**Plasmodium falciparum Peptidyl-prolyl cis-trans isomerase (PF3D7_0803000) [Q8IAN0]**

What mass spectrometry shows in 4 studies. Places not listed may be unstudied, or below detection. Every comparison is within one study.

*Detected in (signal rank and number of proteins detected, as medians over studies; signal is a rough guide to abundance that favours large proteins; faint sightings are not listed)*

- gametocytes | rank 1600 of 4300 (1 study)
- asexual blood stage (Plasmodium falciparum with Homo sapiens) | rank 2100 of 5900 (1 study)
- cultured cells | rank 2100 of 3800 (2 studies, 1700 to 2500)

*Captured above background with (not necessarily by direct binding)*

- GFP-trap pull-downs from nuclear extract of mixed-stage asexual Plasmodium falciparum 3D7 parasites; BDP1-GFP pull-down vs control beads: 4.1× (n=4)